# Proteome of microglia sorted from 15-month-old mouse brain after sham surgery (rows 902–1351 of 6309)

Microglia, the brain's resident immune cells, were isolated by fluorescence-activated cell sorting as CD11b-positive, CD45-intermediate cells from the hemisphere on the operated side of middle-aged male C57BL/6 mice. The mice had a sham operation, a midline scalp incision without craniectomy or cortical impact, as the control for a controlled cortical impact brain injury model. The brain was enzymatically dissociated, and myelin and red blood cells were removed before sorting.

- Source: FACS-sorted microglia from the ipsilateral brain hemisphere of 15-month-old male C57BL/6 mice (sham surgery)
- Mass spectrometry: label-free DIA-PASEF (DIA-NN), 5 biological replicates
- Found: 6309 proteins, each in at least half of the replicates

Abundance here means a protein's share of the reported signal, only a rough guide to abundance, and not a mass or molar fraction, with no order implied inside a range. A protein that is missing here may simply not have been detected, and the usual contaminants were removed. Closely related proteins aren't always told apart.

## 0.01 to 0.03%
ATP-binding cassette sub-family A member 9 (Abca9); ATP-binding cassette sub-family F member 3 (Abcf3); Putative protein-lysine deacylase ABHD14B (Abhd14b); Abl interactor 1 (Abi1); Complex I assembly factor ACAD9, mitochondrial (Acad9); Acyl-coenzyme A thioesterase 13 (Acot13); Peroxisomal acyl-coenzyme A oxidase 3 (Acox3); Lysosomal acid phosphatase (Acp2); Medium-chain acyl-CoA ligase ACSF2, mitochondrial (Acsf2); ADP-ribosylhydrolase ARH3 (Adprs).
Adenylosuccinate synthetase isozyme 1 (Adss1); Activator of 90 kDa heat shock protein ATPase homolog 1 (Ahsa1); AH receptor-interacting protein (Aip); A-kinase anchor protein 8 (Akap8); aldose reductase (Akr1b10); Delta-1-pyrroline-5-carboxylate dehydrogenase, mitochondrial (Aldh4a1); Succinate-semialdehyde dehydrogenase, mitochondrial (Aldh5a1); Annexin A4 (Anxa4); AP-1 complex subunit beta-1 (Ap1b1); AP-2 complex subunit beta (Ap2b1).
Adenine phosphoribosyltransferase (Aprt); Coatomer subunit delta (Arcn1); ADP-ribosylation factor 3 (Arf3/Arf1); ADP-ribosylation factor 4 (Arf4); ADP-ribosylation factor GTPase-activating protein 1 (Arfgap1); Arginine and glutamate-rich protein 1 (Arglu1); Rho GTPase-activating protein 17 (Arhgap17); Rho GTPase-activating protein 25 (Arhgap25); Rho GTPase-activating protein 45 (Arhgap45); ADP-ribosylation factor-like protein 1 (Arl1).
Isoaspartyl peptidase/L-asparaginase (Asrgl1); Ubiquitin-like-conjugating enzyme ATG3 (Atg3); Bifunctional purine biosynthesis protein ATIC (Atic); Sodium/potassium-transporting ATPase subunit alpha-3 (Atp1a3); Sodium/potassium-transporting ATPase subunit beta-2 (Atp1b2); Sodium/potassium-transporting ATPase subunit beta-3 (Atp1b3); V-type proton ATPase catalytic subunit A (Atp6v1a); V-type proton ATPase subunit C 1 (Atp6v1c1); V-type proton ATPase subunit F (Atp6v1f); BAG family molecular chaperone regulator 1 (Bag1).
Bleomycin hydrolase (Blmh); Flavin reductase (NADPH) (Blvrb); Complement C1q subcomponent subunit B (C1qb); Carbonic anhydrase 2 (Ca2); Calcyclin-binding protein (Cacybp); Calcium/calmodulin-dependent protein kinase type II subunit alpha (Camk2a); Calcium/calmodulin-dependent protein kinase type II subunit delta (Camk2d); Cullin-associated NEDD8-dissociated protein 1 (Cand1); Caspase recruitment domain-containing protein 9 (Card9); Cerebellin-1 (Cbln1).
Cell division cycle and apoptosis regulator protein 1 (Ccar1); Cell cycle and apoptosis regulator protein 2 (Ccar2); Coiled-coil domain-containing protein 22 (Ccdc22); PAT complex subunit CCDC47 (Ccdc47); Coiled-coil domain-containing protein 90B, mitochondrial (Ccdc90b); G1/S-specific cyclin-D1 (Ccnd1); T-complex protein 1 subunit delta (Cct4); T-complex protein 1 subunit zeta (Cct6a); CD2-associated protein (Cd2ap); CD81 antigen (Cd81).
Cell division cycle 5-like protein (Cdc5l); CDKN2AIP N-terminal-like protein (Cdkn2aipnl); Centrosomal protein of 170 kDa (Cep170); Craniofacial development protein 1 (Cfdp1); CGG triplet repeat-binding protein 1 (Cggbp1); Charged multivesicular body protein 1a (Chmp1a); CDGSH iron-sulfur domain-containing protein 1 (Cisd1); Cytoskeleton-associated protein 4 (Ckap4); CAP-Gly domain-containing linker protein 2 (Clip2); Methylosome subunit pICln (Clns1a).
Clathrin light chain B (Cltb); N-acylneuraminate cytidylyltransferase (Cmas); COMM domain-containing protein 6 (Commd6); Catechol O-methyltransferase (Comt); Coatomer subunit beta (Copb1); COP9 signalosome complex subunit 4 (Cops4); COP9 signalosome complex subunit 8 (Cops8); Coronin-1C (Coro1c); Copine-3 (Cpne3); Adapter molecule crk (Crk).
Crk-like protein (Crkl); Quinone oxidoreductase (Cryz); Exportin-2 (Cse1l); Macrophage colony-stimulating factor 1 receptor (Csf1r); Tyrosine-protein kinase CSK (Csk); Casein kinase II subunit alpha (Csnk2a1); Cytohesin-4 (Cyth4); Aspartate--tRNA ligase, cytoplasmic (Dars1); DNA damage-binding protein 1 (Ddb1); ATP-dependent RNA helicase DDX3X (Ddx3x).
Probable ATP-dependent RNA helicase DDX46 (Ddx46); ATP-dependent RNA helicase DHX15 (Dhx15); Diablo IAP-binding mitochondrial protein (Diablo); Dihydrolipoyllysine-residue acetyltransferase component of pyruvate dehydrogenase complex, mitochondrial (Dlat); DnaJ homolog subfamily A member 1 (Dnaja1); DnaJ homolog subfamily A member 2 (Dnaja2); DnaJ homolog subfamily B member 11 (Dnajb11); DnaJ homolog subfamily B member 6 (Dnajb6); Docking protein 1 (Dok1); Dihydropyrimidinase-related protein 3 (Dpysl3).
Dr1-associated corepressor (Drap1); tRNA-dihydrouridine(47) synthase [NAD(P)(+)]-like (Dus3l); Cytoplasmic dynein 1 heavy chain 1 (Dync1h1); Cytoplasmic dynein 1 intermediate chain 2 (Dync1i2); Delta(3,5)-Delta(2,4)-dienoyl-CoA isomerase, mitochondrial (Ech1); Enoyl-CoA delta isomerase 2 (Eci2); Eukaryotic translation initiation factor 1A, X-chromosomal (Eif1ax); Eukaryotic translation initiation factor 2 subunit 3, X-linked (Eif2s3x); Eukaryotic translation initiation factor 3 subunit B (Eif3b); Eukaryotic translation initiation factor 3 subunit F (Eif3f).
Eukaryotic translation initiation factor 3 subunit G (Eif3g); Eukaryotic translation initiation factor 3 subunit I (Eif3i); Endoplasmic reticulum membrane protein complex subunit 7 (Emc7); ER membrane protein complex subunit 8 (Emc8); Emerin (Emd); Echinoderm microtubule-associated protein-like 3 (Eml3); Enolase-phosphatase E1 (Enoph1); Endoplasmic reticulum resident protein 44 (Erp44); Electron transfer flavoprotein-ubiquinone oxidoreductase, mitochondrial (Etfdh); Phenylalanine--tRNA ligase beta subunit (Farsb).
High affinity immunoglobulin gamma Fc receptor I (Fcgr1); Ferrochelatase, mitochondrial (Fech); Fermitin family homolog 3 (Fermt3); FYVE, RhoGEF and PH domain-containing protein 2 (Fgd2); Pre-mRNA 3'-end-processing factor FIP1 (Fip1l1); Peptidyl-prolyl cis-trans isomerase FKBP4 (Fkbp4); Formin-binding protein 1 (Fnbp1); RNA-binding protein FXR1 (Fxr1); FYN-binding protein 1 (Fyb1); Glucose-6-phosphate 1-dehydrogenase X (G6pdx).
Lysosomal alpha-glucosidase (Gaa); N-acetylgalactosamine kinase (Galk2); Guanidinoacetate N-methyltransferase (Gamt); Glycine--tRNA ligase (Gars1); Glutamine amidotransferase-like class 1 domain-containing protein 1 (Gatd1); Lysosomal acid glucosylceramidase (Gba1); Rab GDP dissociation inhibitor alpha (Gdi1); ATPase GET3 (Get3); Beta-galactosidase (Glb1); Golgi apparatus protein 1 (Glg1).
Cytokine-like nuclear factor N-PAC (Glyr1); Guanine nucleotide-binding protein subunit alpha-13 (Gna13); Guanine nucleotide-binding protein G(i) subunit alpha-3 (Gnai3); Guanine nucleotide-binding protein G(o) subunit alpha (Gnao1); Guanine nucleotide-binding protein G(q) subunit alpha (Gnaq); Glucosamine-6-phosphate deaminase 1 (Gnpda1); Golgi membrane protein 1 (Golm1); Phosphatidylinositol-glycan-specific phospholipase D (Gpld1); G-protein-signaling modulator 3 (Gpsm3); Glutathione peroxidase 1 (Gpx1).
Phospholipid hydroperoxide glutathione peroxidase GPX4 (Gpx4); Protein C10 (Grcc10); Gelsolin (Gsn); Glutathione S-transferase Mu 5 (Gstm5); General transcription factor II-I (Gtf2i); Interferon-induced very large GTPase 1 (Gvin1); H-2 class I histocompatibility antigen, D-B alpha chain (H2-D1); 3-hydroxyisobutyrate dehydrogenase, mitochondrial (Hibadh); Hexokinase-1 (Hk1); Hexokinase-3 (Hk3).
Histamine N-methyltransferase (Hnmt); Heterogeneous nuclear ribonucleoprotein L-like (Hnrnpll); Hippocalcin-like protein 1 (Hpcal1); 15-hydroxyprostaglandin dehydrogenase [NAD(+)] (Hpgd); Hematopoietic prostaglandin D synthase (Hpgds); HCLS1-binding protein 3 (Hs1bp3); Very-long-chain 3-oxoacyl-CoA reductase (Hsd17b12); Serine protease HTRA2, mitochondrial (Htra2); Isocitrate dehydrogenase [NAD] subunit, mitochondrial (Idh3b); Immunoglobulin-binding protein 1 (Igbp1).
Protein Red (Ik); Interleukin enhancer-binding factor 2 (Ilf2); Interleukin enhancer-binding factor 3 (Ilf3); MICOS complex subunit Mic60 (Immt); Phosphatidylinositol 3,4,5-trisphosphate 5-phosphatase 1 (Inpp5d); Interleukin-1 receptor-associated kinase 1 (Irak1); Integrin alpha-6 (Itga6); Integrin alpha-V (Itgav); Integrin beta-1 (Itgb1); Kinesin-1 heavy chain (Kif5b).
Serine beta-lactamase-like protein LACTB, mitochondrial (Lactb); Ragulator complex protein LAMTOR3 (Lamtor3); Delta(14)-sterol reductase LBR (Lbr); LIM domain and actin-binding protein 1 (Lima1); Lysosomal acid lipase/cholesteryl ester hydrolase (Lipa); Protein ERGIC-53 (Lman1); Lysophospholipid acyltransferase 5 (Lpcat3); U6 snRNA-associated Sm-like protein LSm8 (Lsm8); Leukotriene A-4 hydrolase (Lta4h); Lactotransferrin (Ltf).
Luc7-like protein 3 (Luc7l3); Latexin (Lxn); Tyrosine-protein kinase Lyn (Lyn); Acyl-protein thioesterase 2 (Lypla2); LYR motif-containing protein 4 (Lyrm4); Lysozyme C-2 (Lyz2); Mesencephalic astrocyte-derived neurotrophic factor (Manf); Microtubule-associated protein 1 light chain 3 beta (Map1lc3b); Dual specificity mitogen-activated protein kinase kinase 1 (Map2k1); Mitogen-activated protein kinase 14 (Mapk14).
S-adenosylmethionine synthase isoform type-2 (Mat2a); Malignant T-cell-amplified sequence 1 (Mcts1); Methyl-CpG-binding protein 2 (Mecp2); Myocyte-specific enhancer factor 2C (Mef2c); LRP chaperone MESD (Mesd); Lactadherin (Mfge8); Migration and invasion enhancer 1 (Mien1); Large ribosomal subunit protein bL12m (Mrpl12); Myb-binding protein 1A (Mybbp1a); c-Myc-binding protein (Mycbp).
Gamma-soluble NSF attachment protein (Napg); Neutrophil cytosol factor 1 (Ncf1); Neutrophil cytosol factor 2 (Ncf2); Protein NDRG2 (Ndrg2); NADH dehydrogenase [ubiquinone] 1 alpha subcomplex subunit 10, mitochondrial (Ndufa10); NADH dehydrogenase [ubiquinone] 1 alpha subcomplex subunit 12 (Ndufa12); NADH dehydrogenase [ubiquinone] 1 alpha subcomplex subunit 5 (Ndufa5); NADH dehydrogenase [ubiquinone] 1 alpha subcomplex subunit 7 (Ndufa7); Acyl carrier protein, mitochondrial (Ndufab1); NADH dehydrogenase [ubiquinone] 1 beta subcomplex subunit 11, mitochondrial (Ndufb11).
NADH dehydrogenase [ubiquinone] 1 beta subcomplex subunit 6 (Ndufb6); NADH dehydrogenase [ubiquinone] 1 beta subcomplex subunit 8, mitochondrial (Ndufb8); NADH dehydrogenase [ubiquinone] 1 beta subcomplex subunit 9 (Ndufb9); NADH dehydrogenase [ubiquinone] 1 subunit C2 (Ndufc2); NADH dehydrogenase [ubiquinone] iron-sulfur protein 6, mitochondrial (Ndufs6); NADH dehydrogenase [ubiquinone] iron-sulfur protein 8, mitochondrial (Ndufs8); NADH dehydrogenase [ubiquinone] flavoprotein 1, mitochondrial (Ndufv1); Neurofilament light polypeptide (Nefl); NmrA-like family domain-containing protein 1 (Nmral1); Nucleolar and coiled-body phosphoprotein 1 (Nolc1).
H/ACA ribonucleoprotein complex subunit 3 (Nop10); Nucleolar protein 56 (Nop56); NPC intracellular cholesterol transporter 1 (Npc1); NPC intracellular cholesterol transporter 2 (Npc2); Vesicle-fusing ATPase (Nsf); Nuclear migration protein nudC (Nudc); Diphosphoinositol polyphosphate phosphohydrolase 1 (Nudt3); Protein numb homolog (Numb); Nuclear pore complex protein Nup214 (Nup214); Nuclear pore glycoprotein p62 (Nup62).
2-oxoglutarate dehydrogenase complex component E1 (Ogdh); Oligosaccharyltransferase complex subunit OSTC (Ostc); Prolyl 4-hydroxylase subunit alpha-1 (P4ha1); Platelet-activating factor acetylhydrolase IB subunit alpha1 (Pafah1b3); Phosphoprotein associated with glycosphingolipid-enriched microdomains 1 (Pag1); Bifunctional phosphoribosylaminoimidazole carboxylase/phosphoribosylaminoimidazole succinocarboxamide synthetase (Paics); Paladin (Pald1); Poly [ADP-ribose] polymerase 1 (Parp1); Gamma-parvin (Parvg); Propionyl-CoA carboxylase alpha chain, mitochondrial (Pcca).
Phosphoenolpyruvate carboxykinase [GTP], mitochondrial (Pck2); Prenylcysteine oxidase 1 (Pcyox1); Programmed cell death 6-interacting protein (Pdcd6ip); Pyridoxal kinase (Pdxk); Peroxisomal trans-2-enoyl-CoA reductase (Pecr); Prefoldin subunit 4 (Pfdn4); Phosphopentomutase (Pgm2); 14 kDa phosphohistidine phosphatase (Phpt1); Pleckstrin (Plek); Plexin-B2 (Plxnb2).
Phosphomannomutase 2 (Pmm2); DNA-directed RNA polymerase II subunit RPB1 (Polr2a); DNA-directed RNA polymerase II subunit RPB3 (Polr2c); DNA-directed RNA polymerase II subunit RPB11 (Polr2j); Serum paraoxonase/arylesterase 2 (Pon2); Inorganic pyrophosphatase (Ppa1); Peptidyl-prolyl cis-trans isomerase D (Ppid); Protein phosphatase 1 regulatory subunit 12A (Ppp1r12a); Protein phosphatase 1 regulatory subunit 21 (Ppp1r21); Serine/threonine-protein phosphatase 2A 65 kDa regulatory subunit A alpha isoform (Ppp2r1a).
Polyglutamine-binding protein 1 (Pqbp1); cAMP-dependent protein kinase catalytic subunit beta (Prkacb); Protein kinase C beta type (Prkcb); Protein arginine N-methyltransferase 1 (Prmt1); U4/U6 small nuclear ribonucleoprotein Prp4 (Prpf4); Pre-mRNA-processing factor 6 (Prpf6); Pre-mRNA-processing-splicing factor 8 (Prpf8); Protein PRRC1 (Prrc1); Proteasome subunit alpha type-2 (Psma2); Proteasome subunit beta type-6 (Psmb6).
Proteasome subunit beta type-7 (Psmb7); Proteasome subunit beta type-9 (Psmb9); 26S proteasome regulatory subunit 4 (Psmc1); 26S proteasome regulatory subunit 7 (Psmc2); 26S proteasome regulatory subunit 8 (Psmc5); 26S proteasome regulatory subunit 10B (Psmc6); 26S proteasome non-ATPase regulatory subunit 1 (Psmd1); 26S proteasome non-ATPase regulatory subunit 11 (Psmd11); 26S proteasome non-ATPase regulatory subunit 13 (Psmd13); 26S proteasome non-ATPase regulatory subunit 2 (Psmd2).
26S proteasome non-ATPase regulatory subunit 9 (Psmd9); Proteasome activator complex subunit 3 (Psme3); Polypyrimidine tract-binding protein 3 (Ptbp3); Tyrosine-protein phosphatase non-receptor type 11 (Ptpn11); Tyrosine-protein phosphatase non-receptor type 18 (Ptpn18); Receptor-type tyrosine-protein phosphatase C (Ptprc); 6-pyruvoyl tetrahydrobiopterin synthase (Pts); Transcriptional regulator protein Pur-beta (Purb); Pyrroline-5-carboxylate reductase 2 (Pycr2); Glycogen phosphorylase, brain form (Pygb).
Ras-related protein Rab-27A (Rab27a); Ras-related protein Rab-31 (Rab31); Ras-related protein Rab-35 (Rab35); Guanine nucleotide exchange factor for Rab-3A (Rab3il1); Ras-related protein Rab-4B (Rab4b); Ras-related protein Rab-8B (Rab8b); UV excision repair protein RAD23 homolog A (Rad23a); Ras-related protein Ral-A (Rala); Ran-specific GTPase-activating protein (Ranbp1); E3 SUMO-protein ligase RanBP2 (Ranbp2).
Ran-binding protein 3 (Ranbp3); Rap1 GTPase-GDP dissociation stimulator 1 (Rap1gds1); Ras-related protein Rap-2c (Rap2c); Ribonucleoprotein PTB-binding 1 (Raver1); RB1-inducible coiled-coil protein 1 (Rb1cc1); Serine hydrolase RBBP9 (Rbbp9); RNA-binding protein 12 (Rbm12); Splicing factor 45 (Rbm17); RNA-binding protein 3 (Rbm3); RNA-binding protein 42 (Rbm42).
Reticulocalbin-2 (Rcn2); CapZ-interacting protein (Rcsd1); Receptor expression-enhancing protein 5 (Reep5); N-acylglucosamine 2-epimerase (Renbp); 2-iminobutanoate/2-iminopropanoate deaminase (Rida); E3 ubiquitin-protein ligase RING2 (Rnf2); RNA-binding protein with serine-rich domain 1 (Rnps1); Rho-associated protein kinase 2 (Rock2); Large ribosomal subunit protein eL13 (Rpl13); Large ribosomal subunit protein eL15 (Rpl15).
Large ribosomal subunit protein uL22 (Rpl17); Large ribosomal subunit protein eL29 (Rpl29); Large ribosomal subunit protein eL31 (Rpl31); Large ribosomal subunit protein uL4 (Rpl4); Large ribosomal subunit protein uL18 (Rpl5); Small ribosomal subunit protein eS17 (Rps17); Small ribosomal subunit protein uS5 (Rps2); Small ribosomal subunit protein eS21 (Rps21); Small ribosomal subunit protein uS12 (Rps23); Small ribosomal subunit protein eS1 (Rps3a).
Small ribosomal subunit protein eS7 (Rps7); Ras-related GTP-binding protein C (Rragc); Reticulon-4 (Rtn4); SUMO-activating enzyme subunit 1 (Sae1); Sal-like protein 1 (Sall1); Histone deacetylase complex subunit SAP18 (Sap18); Stromal cell-derived factor 2-like protein 1 (Sdf2l1); Signal peptidase complex catalytic subunit SEC11A (Sec11a); Protein transport protein Sec31A (Sec31a); Methanethiol oxidase (Selenbp1).
P-selectin glycoprotein ligand 1 (Selplg); Selenide, water dikinase 1 (Sephs1); Splicing factor 3B subunit 6 (Sf3b6); Sideroflexin-3 (Sfxn3); SH2B adapter protein 2 (Sh2b2); Signal-induced proliferation-associated 1-like protein 3 (Sipa1l3); Tyrosine-protein phosphatase non-receptor type substrate 1 (Sirpa); Electrogenic aspartate/glutamate antiporter SLC25A12, mitochondrial (Slc25a12); Sodium- and chloride-dependent GABA transporter 3 (Slc6a11); Sodium- and chloride-dependent taurine transporter (Slc6a6).
SWI/SNF-related matrix-associated actin-dependent regulator of chromatin subfamily A member 5 (Smarca5); SWI/SNF-related matrix-associated actin-dependent regulator of chromatin subfamily E member 1 (Smarce1); Structural maintenance of chromosomes protein 3 (Smc3); Survival of motor neuron-related-splicing factor 30 (Smndc1); Sphingomyelin phosphodiesterase (Smpd1); Synaptosomal-associated protein 23 (Snap23); Synaptosomal-associated protein 29 (Snap29); Staphylococcal nuclease domain-containing protein 1 (Snd1); U5 small nuclear ribonucleoprotein 200 kDa helicase (Snrnp200); U1 small nuclear ribonucleoprotein 70 kDa (Snrnp70).
U1 small nuclear ribonucleoprotein A (Snrpa); U2 small nuclear ribonucleoprotein B'' (Snrpb2); U1 small nuclear ribonucleoprotein C (Snrpc); SNW domain-containing protein 1 (Snw1); Sorting nexin-12 (Snx12); Protein SON (Son); Signal peptidase complex subunit 2 (Spcs2); Transcription factor PU.1 (Spi1); Sepiapterin reductase (Spr); Spectrin beta chain, non-erythrocytic 1 (Sptbn1).
SLIT-ROBO Rho GTPase-activating protein 1 (Srgap1); SLIT-ROBO Rho GTPase-activating protein 2 (Srgap2); Signal recognition particle subunit SRP54 (Srp54); Signal recognition particle 9 kDa protein (Srp9); Serine/arginine-rich splicing factor 10 (Srsf10); Serine and arginine-rich splicing factor 11 (Srsf11); Single-stranded DNA-binding protein, mitochondrial (Ssbp1); FACT complex subunit SSRP1 (Ssrp1); Serine/threonine-protein kinase 4 (Stk4); Stomatin-like protein 2, mitochondrial (Stoml2).
Dolichyl-diphosphooligosaccharide--protein glycosyltransferase subunit STT3A (Stt3a); Syntaxin-12 (Stx12); Syntaxin-binding protein 1 (Stxbp1); Succinate--CoA ligase [ADP-forming] subunit beta, mitochondrial (Sucla2); Sin3 histone deacetylase corepressor complex component SDS3 (Suds3); SUN domain-containing protein 2 (Sun2); FACT complex subunit SPT16 (Supt16h); DNA repair protein SWI5 homolog (Swi5); Synapsin-2 (Syn2); Tubulin-folding cofactor B (Tbcb).
F-box-like/WD repeat-containing protein TBL1XR1 (Tbl1xr1); Thromboxane-A synthase (Tbxas1); T-complex protein 1 subunit alpha (Tcp1); Very-long-chain enoyl-CoA reductase (Tecr); Transcription factor A, mitochondrial (Tfam); Transcription factor E3 (Tfe3); Transcription factor EB (Tfeb); THO complex subunit 1 (Thoc1); Thimet oligopeptidase (Thop1); Nucleolysin TIAR (Tial1).
Mitochondrial import inner membrane translocase subunit Tim10 (Timm10); Mitochondrial import inner membrane translocase subunit Tim8 A (Timm8a1); Serine/threonine-protein kinase tousled-like 1 (Tlk1); Toll-like receptor 3 (Tlr3); Tropomodulin-3 (Tmod3); Transportin-1 (Tnpo1); Target of Myb1 membrane trafficking protein (Tom1); Mitochondrial import receptor subunit TOM34 (Tomm34); Mitochondrial import receptor subunit TOM70 (Tomm70); Trafficking protein particle complex subunit 3 (Trappc3).
Telomerase RNA component interacting RNase (Trir); Tumor susceptibility gene 101 protein (Tsg101); Tubulin alpha-8 chain (Tuba8); Twinfilin-1 (Twf1); Thioredoxin reductase 2, mitochondrial (Txnrd2); Ubiquitin-associated protein 2-like (Ubap2l); Ubiquitin-conjugating enzyme E2 J1 (Ube2j1); Ubiquilin-2 (Ubqln2); UBX domain-containing protein 1 (Ubxn1); UDP-glucose:glycoprotein glucosyltransferase 1 (Uggt1).
UTP--glucose-1-phosphate uridylyltransferase (Ugp2); Protein unc-93 homolog B1 (Unc93b1); Cytochrome b-c1 complex subunit 8 (Uqcrq); General vesicular transport factor p115 (Uso1); Vesicle-associated membrane protein 2 (Vamp2); Valine--tRNA ligase (Vars1); Synaptic vesicle membrane protein VAT-1 homolog (Vat1); Proto-oncogene vav (Vav1); Vinculin (Vcl); Vacuolar protein-sorting-associated protein 25 (Vps25).
Vacuolar protein sorting-associated protein 4B (Vps4b); V-type immunoglobulin domain-containing suppressor of T-cell activation (Vsir); Tryptophan--tRNA ligase, cytoplasmic (Wars1); Actin nucleation-promoting factor WAS (Was); WW domain-binding protein 2 (Wbp2); Serine/threonine-protein kinase WNK1 (Wnk1); Pre-mRNA-splicing regulator WTAP (Wtap); Exportin-1 (Xpo1); Exportin-7 (Xpo7); Synaptobrevin homolog YKT6 (Ykt6).